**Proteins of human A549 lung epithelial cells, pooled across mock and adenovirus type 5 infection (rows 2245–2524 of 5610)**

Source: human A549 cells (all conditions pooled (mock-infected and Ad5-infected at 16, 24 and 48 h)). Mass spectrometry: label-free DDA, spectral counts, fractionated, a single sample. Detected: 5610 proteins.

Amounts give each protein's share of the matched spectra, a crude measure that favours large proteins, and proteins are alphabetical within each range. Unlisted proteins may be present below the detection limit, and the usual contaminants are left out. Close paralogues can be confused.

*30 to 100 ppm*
AAR2 (Protein AAR2 homolog) [Q9Y312]; AASDHPPT (L-aminoadipate-semialdehyde dehydrogenase-phosphopantetheinyl transferase) [Q9NRN7]; ACSF2 (Medium-chain acyl-CoA ligase ACSF2, mitochondrial) [Q96CM8]; ACTBL2 (Beta-actin-like protein 2) [Q562R1]; AFAP1L2 (Actin filament-associated protein 1-like 2) [Q8N4X5]; AKR1A1 (Aldo-keto reductase family 1 member A1) [P14550]; AKT2 (RAC-beta serine/threonine-protein kinase) [P31751]; ANAPC5 (Anaphase-promoting complex subunit 5) [Q9UJX4]; ANKHD1 (Ankyrin repeat and KH domain-containing protein 1) [Q8IWZ3]; ANKLE2 (Ankyrin repeat and LEM domain-containing protein 2) [Q86XL3]; AP1S1 (AP-1 complex subunit sigma-1A) [P61966]; ARF6 (ADP-ribosylation factor 6) [P62330]; ARHGEF10 (Rho guanine nucleotide exchange factor 10) [O15013]; ARID1A (AT-rich interactive domain-containing protein 1A) [O14497]; ARID2 (AT-rich interactive domain-containing protein 2) [Q68CP9]; ARL2 (ADP-ribosylation factor-like protein 2) [P36404]; ARMC8 (Armadillo repeat-containing protein 8) [Q8IUR7]; ATP1B3 (Sodium/potassium-transporting ATPase subunit beta-3) [P54709]; ATP6V0A1 (V-type proton ATPase 116 kDa subunit a 1) [Q93050]; ATPAF2 (ATP synthase mitochondrial F1 complex assembly factor 2) [Q8N5M1]; B2M (Beta-2-microglobulin) [P61769]; BAZ2A (Bromodomain adjacent to zinc finger domain protein 2A) [Q9UIF9]; BCAP29 (B-cell receptor-associated protein 29) [Q9UHQ4].
BCS1L (Mitochondrial chaperone BCS1) [Q9Y276]; BIN1 (Myc box-dependent-interacting protein 1) [O00499]; BOD1L1 (Biorientation of chromosomes in cell division protein 1-like 1) [Q8NFC6]; BPTF (Nucleosome-remodeling factor subunit BPTF) [Q12830]; BRD2 (Bromodomain-containing protein 2) [P25440]; C8orf82 (UPF0598 protein C8orf82) [Q6P1X6]; CCDC22 (Coiled-coil domain-containing protein 22) [O60826]; CD2AP (CD2-associated protein) [Q9Y5K6]; CD81 (CD81 antigen) [P60033]; CD9 (CD9 antigen) [P21926]; CDC23 (Cell division cycle protein 23 homolog) [Q9UJX2]; CDC27 (Cell division cycle protein 27 homolog) [P30260]; CDC40 (Pre-mRNA-processing factor 17) [O60508]; CDK12 (Cyclin-dependent kinase 12) [Q9NYV4]; CFAP20 (Cilia- and flagella-associated protein 20) [Q9Y6A4]; CHD1L (Chromodomain-helicase-DNA-binding protein 1-like) [Q86WJ1]; CHLSN (Protein cholesin) [Q9BRJ6]; CHMP5 (Charged multivesicular body protein 5) [Q9NZZ3]; CHP1 (Calcineurin B homologous protein 1) [Q99653]; CLCC1 (Chloride channel CLIC-like protein 1) [Q96S66]; CLPP (ATP-dependent Clp protease proteolytic subunit, mitochondrial) [Q16740]; CLTB (Clathrin light chain B) [P09497]; COIL (Coilin) [P38432].
COPS6 (COP9 signalosome complex subunit 6) [Q7L5N1]; COPS7A (COP9 signalosome complex subunit 7a) [Q9UBW8]; COPS7B (COP9 signalosome complex subunit 7b) [Q9H9Q2]; COPZ1 (Coatomer subunit zeta-1) [P61923]; COX7A2 (Cytochrome c oxidase subunit 7A2, mitochondrial) [P14406]; COX7C (Cytochrome c oxidase subunit 7C, mitochondrial) [P15954]; CPS1 (Carbamoyl-phosphate synthase [ammonia], mitochondrial) [P31327]; CSNK1A1 (Casein kinase I isoform alpha) [P48729]; CTBP1 (C-terminal-binding protein 1) [Q13363]; CTSL (Procathepsin L) [P07711]; CWC22 (Pre-mRNA-splicing factor CWC22 homolog) [Q9HCG8]; CYB5R1 (NADH-cytochrome b5 reductase 1) [Q9UHQ9]; DAPK1 (Death-associated protein kinase 1) [P53355]; DCAF1 (DDB1- and CUL4-associated factor 1) [Q9Y4B6]; DCUN1D1 (DCN1-like protein 1) [Q96GG9]; DDX55 (ATP-dependent RNA helicase DDX55) [Q8NHQ9]; DECR2 (Peroxisomal 2,4-dienoyl-CoA reductase [(3E)-enoyl-CoA-producing]) [Q9NUI1]; DENR (Density-regulated protein) [O43583]; DHCR24 (Delta(24)-sterol reductase) [Q15392]; DHCR7 (7-dehydrocholesterol reductase) [Q9UBM7]; DNAJC2 (DnaJ homolog subfamily C member 2) [Q99543]; DRG2 (Developmentally-regulated GTP-binding protein 2) [P55039]; DYNLT1 (Dynein light chain Tctex-type 1) [P63172].
ECI2 (Enoyl-CoA delta isomerase 2) [O75521]; ECT2 (Protein ECT2) [Q9H8V3]; EIF2B3 (Translation initiation factor eIF2B subunit gamma) [Q9NR50]; ELOVL1 (Very long chain fatty acid elongase 1) [Q9BW60]; ELP2 (Elongator complex protein 2) [Q6IA86]; ENO3 (Beta-enolase) [P13929]; EPS15 (Epidermal growth factor receptor substrate 15) [P42566]; ERAL1 (GTPase Era, mitochondrial) [O75616]; ERAP1 (Endoplasmic reticulum aminopeptidase 1) [Q9NZ08]; ERGIC2 (Endoplasmic reticulum-Golgi intermediate compartment protein 2) [Q96RQ1]; EXOSC8 (Exosome complex component RRP43) [Q96B26]; EXOSC9 (Exosome complex component RRP45) [Q06265]; F11R (Junctional adhesion molecule A) [Q9Y624]; FADS1 (Acyl-CoA (8-3)-desaturase) [O60427]; FAH (Fumarylacetoacetase) [P16930]; FAR1 (Fatty acyl-CoA reductase 1) [Q8WVX9]; FDFT1 (Squalene synthase) [P37268]; FKBP9 (Peptidyl-prolyl cis-trans isomerase FKBP9) [O95302]; GAR1 (H/ACA ribonucleoprotein complex subunit 1) [Q9NY12]; GATD3B (Glutamine amidotransferase-like class 1 domain-containing protein 3B, mitochondrial) [A0A0B4J2D5]; GCC2 (GRIP and coiled-coil domain-containing protein 2) [Q8IWJ2]; GET3 (ATPase GET3) [O43681]; GIT1 (ARF GTPase-activating protein GIT1) [Q9Y2X7].
GLA (Alpha-galactosidase A) [P06280]; GLDC (Glycine dehydrogenase (decarboxylating), mitochondrial) [P23378]; GMFB (Glia maturation factor beta) [P60983]; GNAI1 (Guanine nucleotide-binding protein G(i) subunit alpha-1) [P63096]; GOLIM4 (Golgi integral membrane protein 4) [O00461]; GOLM1 (Golgi membrane protein 1) [Q8NBJ4]; GPR107 (Protein GPR107) [Q5VW38]; GTF2E1 (General transcription factor IIE subunit 1) [P29083]; H2AC21 (Histone H2A type 2-B) [Q8IUE6]; HAGH (Hydroxyacylglutathione hydrolase, mitochondrial) [Q16775]; HEATR3 (HEAT repeat-containing protein 3) [Q7Z4Q2]; HMGN1 (Non-histone chromosomal protein HMG-14) [P05114]; HYPK (Huntingtin-interacting protein K) [Q9NX55]; IFIT5 (Interferon-induced protein with tetratricopeptide repeats 5) [Q13325]; IGF2BP2 (Insulin-like growth factor 2 mRNA-binding protein 2) [Q9Y6M1]; IMP4 (U3 small nucleolar ribonucleoprotein protein IMP4) [Q96G21]; INTS14 (Integrator complex subunit 14) [Q96SY0]; INTS2 (Integrator complex subunit 2) [Q9H0H0]; IST1 (IST1 homolog) [P53990]; ITPRIP (Inositol 1,4,5-trisphosphate receptor-interacting protein) [Q8IWB1]; JAK1 (Tyrosine-protein kinase JAK1) [P23458]; JMJD6 (Bifunctional arginine demethylase and lysyl-hydroxylase JMJD6) [Q6NYC1]; KGD4 (Alpha-ketoglutarate dehydrogenase component 4) [P82909].
KIF11 (Kinesin-like protein KIF11) [P52732]; KIFBP (KIF-binding protein) [Q96EK5]; KNOP1 (Lysine-rich nucleolar protein 1) [Q1ED39]; KRI1 (Protein KRI1 homolog) [Q8N9T8]; LAMP2 (Lysosome-associated membrane glycoprotein 2) [P13473]; LGALS3 (Galectin-3) [P17931]; LIN7C (Protein lin-7 homolog C) [Q9NUP9]; LRRC40 (Leucine-rich repeat-containing protein 40) [Q9H9A6]; LRRC41 (Leucine-rich repeat-containing protein 41) [Q15345]; LTN1 (E3 ubiquitin-protein ligase listerin) [O94822]; MAN1B1 (Endoplasmic reticulum mannosyl-oligosaccharide 1,2-alpha-mannosidase) [Q9UKM7]; MFN2 (Mitofusin-2) [O95140]; MICOS13 (MICOS complex subunit MIC13) [Q5XKP0]; MICU1 (Calcium uptake protein 1, mitochondrial) [Q9BPX6]; MRE11 (Double-strand break repair protein MRE11) [P49959]; MRPL18 (Large ribosomal subunit protein uL18m) [Q9H0U6]; MRPL2 (Large ribosomal subunit protein uL2m) [Q5T653]; MRPL22 (Large ribosomal subunit protein uL22m) [Q9NWU5]; MRPL27 (Large ribosomal subunit protein bL27m) [Q9P0M9]; MRPL40 (Large ribosomal subunit protein mL40) [Q9NQ50]; MRPL45 (Large ribosomal subunit protein mL45) [Q9BRJ2]; MRPL48 (Large ribosomal subunit protein mL48) [Q96GC5]; MRPL50 (Large ribosomal subunit protein mL50) [Q8N5N7].
MRPL9 (Large ribosomal subunit protein bL9m) [Q9BYD2]; MRPS10 (Small ribosomal subunit protein uS10m) [P82664]; MRPS18B (Small ribosomal subunit protein mS40) [Q9Y676]; MRPS30 (Large ribosomal subunit protein mL65) [Q9NP92]; MT-ND4 (NADH-ubiquinone oxidoreductase chain 4) [P03905]; MTA1 (Metastasis-associated protein MTA1) [Q13330]; MTCH1 (Mitochondrial carrier homolog 1) [Q9NZJ7]; MYEF2 (Myelin expression factor 2) [Q9P2K5]; NCAPD3 (Condensin-2 complex subunit D3) [P42695]; NDRG1 (Protein NDRG1) [Q92597]; NDUFS6 (NADH dehydrogenase [ubiquinone] iron-sulfur protein 6, mitochondrial) [O75380]; NDUFS7 (NADH dehydrogenase [ubiquinone] iron-sulfur protein 7, mitochondrial) [O75251]; NEMF (Ribosome quality control complex subunit NEMF) [O60524]; NENF (Neudesin) [Q9UMX5]; NES (Nestin) [P48681]; NFIC (Nuclear factor 1 C-type) [P08651]; NHERF2 (Na(+)/H(+) exchange regulatory cofactor NHE-RF2) [Q15599]; NOA1 (Nitric oxide-associated protein 1) [Q8NC60]; NOB1 (RNA-binding protein NOB1) [Q9ULX3]; NOL7 (U3 small nucleolar RNA-associated protein NOL7) [Q9UMY1]; NOM1 (Nucleolar MIF4G domain-containing protein 1) [Q5C9Z4]; NOP53 (Ribosome biogenesis protein NOP53) [Q9NZM5]; NR3C1 (Glucocorticoid receptor) [P04150].
NSA2 (Ribosome biogenesis protein NSA2 homolog) [O95478]; NSMCE4A (Non-structural maintenance of chromosomes element 4 homolog A) [Q9NXX6]; NT5E (5'-nucleotidase) [P21589]; NTPCR (Cancer-related nucleoside-triphosphatase) [Q9BSD7]; NUP35 (Nucleoporin NUP35) [Q8NFH5]; OGA (Protein O-GlcNAcase) [O60502]; ORC4 (Origin recognition complex subunit 4) [O43929]; OSBP (Oxysterol-binding protein 1) [P22059]; OSGEP (tRNA N6-adenosine threonylcarbamoyltransferase) [Q9NPF4]; OVCA2 (Esterase OVCA2) [Q8WZ82]; PACS1 (Phosphofurin acidic cluster sorting protein 1) [Q6VY07]; PARD3 (Partitioning defective 3 homolog) [Q8TEW0]; PARVA (Alpha-parvin) [Q9NVD7]; PCYT1A (Choline-phosphate cytidylyltransferase A) [P49585]; PDCD10 (Programmed cell death protein 10) [Q9BUL8]; PDHX (Pyruvate dehydrogenase protein X component, mitochondrial) [O00330]; PELO (Protein pelota homolog) [Q9BRX2]; PGLS (6-phosphogluconolactonase) [O95336]; PI4K2A (Phosphatidylinositol 4-kinase type 2-alpha) [Q9BTU6]; PIGO (GPI ethanolamine phosphate transferase 3, catalytic subunit) [Q8TEQ8]; PIGU (GPI-anchor transamidase component PIGU) [Q9H490]; PIK3C2A (Phosphatidylinositol 4-phosphate 3-kinase C2 domain-containing subunit alpha) [O00443]; PIP4K2C (Phosphatidylinositol 5-phosphate 4-kinase type-2 gamma) [Q8TBX8].
PIR (Pirin) [O00625]; PNPLA6 (Patatin-like phospholipase domain-containing protein 6) [Q8IY17]; POLDIP3 (Polymerase delta-interacting protein 3) [Q9BY77]; POLE (DNA polymerase epsilon catalytic subunit A) [Q07864]; POLR3A (DNA-directed RNA polymerase III subunit RPC1) [O14802]; PPFIBP1 (Liprin-beta-1) [Q86W92]; PPIG (Peptidyl-prolyl cis-trans isomerase G) [Q13427]; PPIL4 (Peptidyl-prolyl cis-trans isomerase-like 4) [Q8WUA2]; PPP2R5D (Serine/threonine-protein phosphatase 2A 56 kDa regulatory subunit delta isoform) [Q14738]; PPP4R1 (Serine/threonine-protein phosphatase 4 regulatory subunit 1) [Q8TF05]; PRIM1 (DNA primase small subunit) [P49642]; PRKAA1 (5'-AMP-activated protein kinase catalytic subunit alpha-1) [Q13131]; PRKCI (Protein kinase C iota type) [P41743]; PROCR (Endothelial protein C receptor) [Q9UNN8]; PRPF38A (Pre-mRNA-splicing factor 38A) [Q8NAV1]; PRPS2 (Ribose-phosphate pyrophosphokinase 2) [P11908]; PRRC1 (Protein PRRC1) [Q96M27]; PTDSS1 (Phosphatidylserine synthase 1) [P48651]; PTMS (Parathymosin) [P20962]; PTPN23 (Tyrosine-protein phosphatase non-receptor type 23) [Q9H3S7]; PTPRJ (Receptor-type tyrosine-protein phosphatase eta) [Q12913]; PVR (Poliovirus receptor) [P15151]; PYCARD (Apoptosis-associated speck-like protein containing a CARD) [Q9ULZ3].
PYCR3 (Pyrroline-5-carboxylate reductase 3) [Q53H96]; RAB5A (Ras-related protein Rab-5A) [P20339]; RAP2B (Ras-related protein Rap-2b) [P61225]; RARS2 (Probable arginine--tRNA ligase, mitochondrial) [Q5T160]; RBBP5 (Retinoblastoma-binding protein 5) [Q15291]; RBM26 (RNA-binding protein 26) [Q5T8P6]; RBM42 (RNA-binding protein 42) [Q9BTD8]; RCOR1 (REST corepressor 1) [Q9UKL0]; RDH14 (Retinol dehydrogenase 14) [Q9HBH5]; RELA (Transcription factor p65) [Q04206]; RHOC (Rho-related GTP-binding protein RhoC) [P08134]; RHOF (Rho-related GTP-binding protein RhoF) [Q9HBH0]; RMDN3 (Regulator of microtubule dynamics protein 3) [Q96TC7]; RNMT (mRNA cap guanine-N(7) methyltransferase) [O43148]; RTN3 (Reticulon-3) [O95197]; RUFY1 (RUN and FYVE domain-containing protein 1) [Q96T51]; SAAL1 (Protein SAAL1) [Q96ER3]; SCAF11 (Protein SCAF11) [Q99590]; SCARB1 (Scavenger receptor class B member 1) [Q8WTV0]; SCARB2 (Lysosome membrane protein 2) [Q14108]; SCPEP1 (Retinoid-inducible serine carboxypeptidase) [Q9HB40]; SENP3 (Sentrin-specific protease 3) [Q9H4L4]; SH3BGRL (Adapter SH3BGRL) [O75368].
SHCBP1 (SHC SH2 domain-binding protein 1) [Q8NEM2]; SKIC2 (Superkiller complex protein 2) [Q15477]; SLC38A1 (Sodium-coupled neutral amino acid symporter 1) [Q9H2H9]; SNX3 (Sorting nexin-3) [O60493]; SPRYD4 (SPRY domain-containing protein 4) [Q8WW59]; SSR3 (Translocon-associated protein subunit gamma) [Q9UNL2]; STAM (Signal transducing adapter molecule 1) [Q92783]; STRBP (Spermatid perinuclear RNA-binding protein) [Q96SI9]; STX4 (Syntaxin-4) [Q12846]; STX7 (Syntaxin-7) [O15400]; SUGP2 (SURP and G-patch domain-containing protein 2) [Q8IX01]; SUMO2 (Small ubiquitin-related modifier 2) [P61956]; SURF6 (Surfeit locus protein 6) [O75683]; SYNE2 (Nesprin-2) [Q8WXH0]; TBC1D15 (TBC1 domain family member 15) [Q8TC07]; TCF25 (Ribosome quality control complex subunit TCF25) [Q9BQ70]; THADA (tRNA (32-2'-O)-methyltransferase regulator THADA) [Q6YHU6]; THOP1 (Thimet oligopeptidase) [P52888]; TIA1 (Cytotoxic granule associated RNA binding protein TIA1) [P31483]; TIGAR (Fructose-2,6-bisphosphatase TIGAR) [Q9NQ88]; TIMELESS (Protein timeless homolog) [Q9UNS1]; TIMM9 (Mitochondrial import inner membrane translocase subunit Tim9) [Q9Y5J7]; TMEM126A (Transmembrane protein 126A) [Q9H061].
TMX3 (Protein disulfide-isomerase TMX3) [Q96JJ7]; TOMM5 (Mitochondrial import receptor subunit TOM5 homolog) [Q8N4H5]; TOR3A (Torsin-3A) [Q9H497]; TPX2 (Targeting protein for Xklp2) [Q9ULW0]; TRIM4 (E3 ubiquitin-protein ligase TRIM4) [Q9C037]; TTLL12 (Tubulin--tyrosine ligase-like protein 12) [Q14166]; TUBB2A (Tubulin beta-2A chain) [Q13885]; TUBB4A (Tubulin beta-4A chain) [P04350]; TWF2 (Twinfilin-2) [Q6IBS0]; UBA52 (Ubiquitin-ribosomal protein eL40 fusion protein) [P62987]; UBE3A (Ubiquitin-protein ligase E3A) [Q05086]; UBLCP1 (Ubiquitin-like domain-containing CTD phosphatase 1) [Q8WVY7]; UBXN4 (UBX domain-containing protein 4) [Q92575]; USP47 (Ubiquitin carboxyl-terminal hydrolase 47) [Q96K76]; VAMP3 (Vesicle-associated membrane protein 3) [Q15836]; VPS35L (VPS35 endosomal protein-sorting factor-like) [Q7Z3J2]; VPS4B (Vacuolar protein sorting-associated protein 4B) [O75351]; VTA1 (Vacuolar protein sorting-associated protein VTA1 homolog) [Q9NP79]; WASHC2C (WASH complex subunit 2C) [Q9Y4E1]; WNK1 (Serine/threonine-protein kinase WNK1) [Q9H4A3]; WTAP (Pre-mRNA-splicing regulator WTAP) [Q15007]; ZC3H11A (Zinc finger CCCH domain-containing protein 11A) [O75152]; ZC3H18 (Zinc finger CCCH domain-containing protein 18) [Q86VM9].
ZC3H4 (Zinc finger CCCH domain-containing protein 4) [Q9UPT8]; ZFPL1 (Zinc finger protein-like 1) [O95159]; ZNF787 (Zinc finger protein 787) [Q6DD87]; ZZEF1 (Zinc finger ZZ-type and EF-hand domain-containing protein 1) [O43149].